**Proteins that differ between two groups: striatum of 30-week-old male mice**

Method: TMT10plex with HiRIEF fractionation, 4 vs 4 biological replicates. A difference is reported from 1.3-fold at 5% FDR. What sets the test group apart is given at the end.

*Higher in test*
{"symbol": "Sgms2", "protein_id": "Q9D4B1", "description": "Phosphatidylcholine:ceramide cholinephosphotransferase 2", "factor": "2.3x"}
{"symbol": "Acad10", "protein_id": "Q8K370", "description": "Acyl-CoA dehydrogenase family member 10", "factor": "1.6x"}
{"symbol": "Phyhd1", "protein_id": "A2AQZ2", "description": "Phytanoyl-CoA dioxygenase domain-containing protein 1", "factor": "1.5x"}
{"symbol": "Etfrf1", "protein_id": "Q91V16", "description": "Electron transfer flavoprotein regulatory factor 1", "factor": "1.5x"}
{"symbol": "Vwf", "protein_id": "Q8CIZ8", "description": "von Willebrand factor", "factor": "1.5x"}
{"symbol": "Cbr2", "protein_id": "F6YNX9", "description": "Carbonyl reductase", "factor": "1.5x"}
{"symbol": "Hapln3", "protein_id": "Q80WM5", "description": "Hyaluronan and proteoglycan link protein 3", "factor": "1.4x"}
{"symbol": "Reck", "protein_id": "Q9Z0J1", "description": "Reversion-inducing cysteine-rich protein with Kazal motifs", "factor": "1.4x"}
{"symbol": "Prdm16", "protein_id": "A2A934", "description": "PR domain zinc finger protein 16", "factor": "1.4x"}
{"symbol": "Selenow", "protein_id": "P63300", "description": "Selenoprotein W", "factor": "1.4x"}
{"symbol": "Coa5", "protein_id": "Q99M07", "description": "Cytochrome c oxidase assembly factor 5", "factor": "1.4x"}
{"symbol": "Chdh", "protein_id": "Q8BJ64", "description": "Choline dehydrogenase, mitochondrial", "factor": "1.4x"}
{"symbol": "Tfb1m", "protein_id": "Q8JZM0", "description": "Dimethyladenosine transferase 1, mitochondrial", "factor": "1.4x"}
{"symbol": "Higd1b", "protein_id": "Q99JY6", "description": "HIG1 domain family member 1B", "factor": "1.4x"}
{"symbol": "Fmo2", "protein_id": "Q8K2I3", "description": "Dimethylaniline monooxygenase [N-oxide-forming] 2", "factor": "1.4x"}
{"symbol": "Lyrm9", "protein_id": "E9PX24", "description": "LYR motif-containing protein 9", "factor": "1.3x"}
{"symbol": "Ldhd", "protein_id": "Q7TNG8", "description": "Probable D-lactate dehydrogenase, mitochondrial", "factor": "1.3x"}
{"symbol": "Nostrin", "protein_id": "Q6WKZ7", "description": "Nostrin", "factor": "1.3x"}
{"symbol": "Nudt17", "protein_id": "Q9CWD3", "description": "m7GpppN-mRNA hydrolase NUDT17", "factor": "1.3x"}
{"symbol": "Eng", "protein_id": "F7A1B4", "description": "Endoglin", "factor": "1.3x"}
{"symbol": "Vwa1", "protein_id": "Q8R2Z5", "description": "von Willebrand factor A domain-containing protein 1", "factor": "1.3x"}
{"symbol": "Megf6", "protein_id": "B1ASH4", "description": "Multiple epidermal growth factor-like domains protein 6", "factor": "1.3x"}
{"symbol": "Ugt1a6", "protein_id": "Q64435", "description": "UDP-glucuronosyltransferase 1A6", "factor": "1.3x"}
{"symbol": "Coq8b", "protein_id": "Q566J8", "description": "Atypical kinase COQ8B, mitochondrial", "factor": "1.3x"}
{"symbol": "Coq2", "protein_id": "Q66JT7", "description": "4-hydroxybenzoate polyprenyltransferase, mitochondrial", "factor": "1.3x"}
{"symbol": "Gstt2", "protein_id": "Q61133", "description": "Glutathione S-transferase theta-2", "factor": "1.3x"}
{"symbol": "Atpaf2", "protein_id": "Q91YY4", "description": "ATP synthase mitochondrial F1 complex assembly factor 2", "factor": "1.3x"}

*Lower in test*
{"gene": "Mtnd1", "accession": "P03888", "protein_name": "NADH-ubiquinone oxidoreductase chain 1", "factor": "1.5x"}
{"gene": "mt-Nd3", "accession": "P03899", "protein_name": "NADH-ubiquinone oxidoreductase chain 3", "factor": "1.5x"}
{"gene": "H2al3", "accession": "Q9D4U4", "protein_name": "H2A histone family member L3", "factor": "1.5x"}
{"gene": "mt-Co3", "accession": "P00416", "protein_name": "Cytochrome c oxidase subunit 3", "factor": "1.5x"}
{"gene": "Ndufv3", "accession": "Q8BK30", "protein_name": "NADH dehydrogenase [ubiquinone] flavoprotein 3, mitochondrial", "factor": "1.4x"}
{"gene": "Ndufa4", "accession": "Q62425", "protein_name": "Cytochrome c oxidase subunit NDUFA4", "factor": "1.4x"}
{"gene": "Mtco2", "accession": "P00405", "protein_name": "Cytochrome c oxidase subunit 2", "factor": "1.4x"}
{"gene": "Cox7c", "accession": "P17665", "protein_name": "Cytochrome c oxidase subunit 7C, mitochondrial", "factor": "1.4x"}
{"gene": "Ndufs5", "accession": "Q99LY9", "protein_name": "NADH dehydrogenase [ubiquinone] iron-sulfur protein 5", "factor": "1.4x"}
{"gene": "Ndufs4", "accession": "Q9CXZ1", "protein_name": "NADH dehydrogenase [ubiquinone] iron-sulfur protein 4, mitochondrial", "factor": "1.4x"}
{"gene": "Ndufa13", "accession": "Q9ERS2", "protein_name": "NADH dehydrogenase [ubiquinone] 1 alpha subcomplex subunit 13", "factor": "1.4x"}
{"gene": "Mtco1", "accession": "P00397", "protein_name": "Cytochrome c oxidase subunit 1", "factor": "1.4x"}
{"gene": "Ndufb1", "accession": "P0DN34", "protein_name": "NADH dehydrogenase [ubiquinone] 1 beta subcomplex subunit 1", "factor": "1.4x"}
{"gene": "Cox7b", "accession": "Q5FW98", "protein_name": "Cytochrome c oxidase subunit 7B, mitochondrial", "factor": "1.4x"}
{"gene": "Cox5a", "accession": "P12787", "protein_name": "Cytochrome c oxidase subunit 5A, mitochondrial", "factor": "1.4x"}
{"gene": "Ndufb3", "accession": "Q9CQZ6", "protein_name": "NADH dehydrogenase [ubiquinone] 1 beta subcomplex subunit 3", "factor": "1.4x"}
{"gene": "Cox5b", "accession": "P19536", "protein_name": "Cytochrome c oxidase subunit 5B, mitochondrial", "factor": "1.4x"}
{"gene": "Ndufa6", "accession": "Q9CQZ5", "protein_name": "NADH dehydrogenase [ubiquinone] 1 alpha subcomplex subunit 6", "factor": "1.4x"}
{"gene": "Ndufa7", "accession": "Q9Z1P6", "protein_name": "NADH dehydrogenase [ubiquinone] 1 alpha subcomplex subunit 7", "factor": "1.3x"}
{"gene": "Cox6b1", "accession": "P56391", "protein_name": "Cytochrome c oxidase subunit 6B1", "factor": "1.3x"}
{"gene": "Ndufa10", "accession": "Q99LC3", "protein_name": "NADH dehydrogenase [ubiquinone] 1 alpha subcomplex subunit 10, mitochondrial", "factor": "1.3x"}
{"gene": "Cox7a2", "accession": "P48771", "protein_name": "Cytochrome c oxidase subunit 7A2, mitochondrial", "factor": "1.3x"}
{"gene": "Cox6a1", "accession": "P43024", "protein_name": "Cytochrome c oxidase subunit 6A1, mitochondrial", "factor": "1.3x"}
{"gene": "Ndufa3", "accession": "Q9CQ91", "protein_name": "NADH dehydrogenase [ubiquinone] 1 alpha subcomplex subunit 3", "factor": "1.3x"}
{"gene": "Ndufv1", "accession": "D3YUM1", "protein_name": "NADH dehydrogenase [ubiquinone] flavoprotein 1, mitochondrial", "factor": "1.3x"}
{"gene": "Cox6c", "accession": "Q9CPQ1", "protein_name": "Cytochrome c oxidase subunit 6C", "factor": "1.3x"}
{"gene": "Ndufa9", "accession": "Q9DC69", "protein_name": "NADH dehydrogenase [ubiquinone] 1 alpha subcomplex subunit 9, mitochondrial", "factor": "1.3x"}
{"gene": "Ndufa12", "accession": "Q7TMF3", "protein_name": "NADH dehydrogenase [ubiquinone] 1 alpha subcomplex subunit 12", "factor": "1.3x"}
{"gene": "Ndufs6", "accession": "P52503", "protein_name": "NADH dehydrogenase [ubiquinone] iron-sulfur protein 6, mitochondrial", "factor": "1.3x"}
{"gene": "Mtnd5", "accession": "P03921", "protein_name": "NADH-ubiquinone oxidoreductase chain 5", "factor": "1.3x"}
{"gene": "Ndufb10", "accession": "Q9DCS9", "protein_name": "NADH dehydrogenase [ubiquinone] 1 beta subcomplex subunit 10", "factor": "1.3x"}
{"gene": "Ndufc2", "accession": "Q9CQ54", "protein_name": "NADH dehydrogenase [ubiquinone] 1 subunit C2", "factor": "1.3x"}
{"gene": "Ndufb7", "accession": "Q9CR61", "protein_name": "NADH dehydrogenase [ubiquinone] 1 beta subcomplex subunit 7", "factor": "1.3x"}
{"gene": "Ndufs8", "accession": "Q8K3J1", "protein_name": "NADH dehydrogenase [ubiquinone] iron-sulfur protein 8, mitochondrial", "factor": "1.3x"}
{"gene": "Ndufb4", "accession": "Q9CQC7", "protein_name": "NADH dehydrogenase [ubiquinone] 1 beta subcomplex subunit 4", "factor": "1.3x"}
{"gene": "Ndufb6", "accession": "Q3UIU2", "protein_name": "NADH dehydrogenase [ubiquinone] 1 beta subcomplex subunit 6", "factor": "1.3x"}
{"gene": "Ndufb5", "accession": "Q9CQH3", "protein_name": "NADH dehydrogenase [ubiquinone] 1 beta subcomplex subunit 5, mitochondrial", "factor": "1.3x"}
{"gene": "Ndufa8", "accession": "Q9DCJ5", "protein_name": "NADH dehydrogenase [ubiquinone] 1 alpha subcomplex subunit 8", "factor": "1.3x"}

What differed: PolgA mtDNA mutator vs wild type, both sedentary. The mtDNA mutator mouse carries a homozygous knock-in that removes the proofreading activity of PolgA, the catalytic subunit of mitochondrial DNA polymerase gamma. These mice accumulate point mutations and deletions in mitochondrial DNA and develop premature aging features. Striatum was taken from 30-week-old sedentary male mutator mice and from sedentary wild-type littermates. The littermates have a normal nuclear genome but may carry some maternally inherited mtDNA mutations.

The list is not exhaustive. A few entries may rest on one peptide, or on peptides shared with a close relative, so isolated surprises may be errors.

Many subunits of complexes I and IV are lower in mutator striatum, both mitochondrially encoded (ND1, ND3, COX1–3) and nuclear encoded. This fits a loss of respiratory chain content when mtDNA is damaged. Among the higher proteins are several mitochondrial enzymes and coenzyme Q biosynthesis factors (COQ2, COQ8B), as well as endothelial and plasma proteins such as von Willebrand factor and endoglin; the endothelial and plasma proteins could partly reflect differences in vasculature or blood content.